# I79_002801 – Profilin-1 in Cricetulus griseus [G3GYC6]

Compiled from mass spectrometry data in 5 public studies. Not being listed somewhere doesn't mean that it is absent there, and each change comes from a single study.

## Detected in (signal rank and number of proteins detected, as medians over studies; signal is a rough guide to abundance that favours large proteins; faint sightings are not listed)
* CHO-K1 cells  #780 of 4400 (3 studies, 410 to 1300)
* CHO-K1GS cells  #2800 of 4700 (1 study)

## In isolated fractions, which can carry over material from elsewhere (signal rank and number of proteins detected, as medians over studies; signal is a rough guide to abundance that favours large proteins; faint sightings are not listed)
* CHO cells, culture medium  #120 of 1400 (1 study)
* CHO cells, subcellular fractions pooled  #1300 of 4600 (1 study)